**Staphylococcus aureus fruA, Fructose specific permease [A0A0H2XDY2]**

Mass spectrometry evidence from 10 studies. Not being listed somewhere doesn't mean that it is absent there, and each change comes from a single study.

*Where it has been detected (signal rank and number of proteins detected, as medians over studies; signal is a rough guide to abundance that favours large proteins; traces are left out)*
• cultured cells | #310 of 1400 (9 studies, middle half 170 to 480)

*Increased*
• 6 µM L15 (5 h) vs DMSO, in Staphylococcus aureus USA300 Lac (JE2) cells: 1.9× (n=4)
• 6 h vs 3 h of growth, in secreted proteins from Staphylococcus aureus USA300 LAC cultures grown in TSB: 1.9× (n=4)
• growth in milk vs growth on bovine serum, in Staphylococcus aureus JE2 (MRSA) cultures grown on agar: 2.7× (n=5)

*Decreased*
• crizotinib (0.5x MIC, 1 h) vs untreated, in S. aureus Newman cultured in TSB: 3.6× (n=3)
• crizotinib (0.5x MIC, 2 h) vs untreated, in S. aureus Newman cultured in TSB: 3.5× (n=3)
• 6 h vs 3 h of growth, in cells of Staphylococcus aureus USA300 LAC grown in TSB: 1.8× (n=4)
• 16 h vs 3 h of growth, in cells of Staphylococcus aureus USA300 LAC grown in TSB: 2.7× (n=4)
• cefazolin (16 µg/mL) vs untreated, in Staphylococcus aureus USA300 JE2 cultures in BHI broth: 2.5× (n=3)
• growth on bovine serum vs growth on BHI, in Staphylococcus aureus JE2 (MRSA) cultures grown on agar: 2.5× (n=5)